## Regulator of free ubiquitin chains 1 (RFU1), Saccharomyces cerevisiae

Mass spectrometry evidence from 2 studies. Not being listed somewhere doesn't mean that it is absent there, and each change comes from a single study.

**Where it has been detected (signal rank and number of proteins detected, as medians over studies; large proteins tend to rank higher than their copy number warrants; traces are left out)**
- cultured cells  #2800 of 4400 (1 study)

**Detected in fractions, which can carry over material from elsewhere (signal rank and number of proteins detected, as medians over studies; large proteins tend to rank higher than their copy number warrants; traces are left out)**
- cultured cells, 24,000 g pellet  #700 of 3400 (1 study)

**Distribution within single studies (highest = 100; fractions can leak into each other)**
- fractions of cultured cells: 24,000 g pellet 100, 78,000 g pellet 55, 12,000 g pellet 51, 3,000 g pellet 45, down to 1,000 g pellet 24